# Vitis vinifera VIT_13s0064g01260 (DRT100-like protein)

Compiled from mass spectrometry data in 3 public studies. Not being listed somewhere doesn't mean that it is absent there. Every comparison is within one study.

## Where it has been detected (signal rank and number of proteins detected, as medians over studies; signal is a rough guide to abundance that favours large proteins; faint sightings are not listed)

• leaf petiole [#700 of 3900 (1 study)]
• berry skin (Vitis vinifera with Vitis berlandieri with Vitis riparia) [#470 of 1000 (1 study)]
• berry skin [#560 of 940 (1 study)]
• leaf petiole (Vitis vinifera with Grapevine red blotch virus) [#1200 of 4000 (1 study)]

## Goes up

• veraison vs pre-veraison — berry mesocarp of Niagara Rosada grapevine — 3.4× (n=3)

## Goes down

• post-veraison vs veraison — berry mesocarp of Niagara Rosada grapevine — 2.3× (n=3)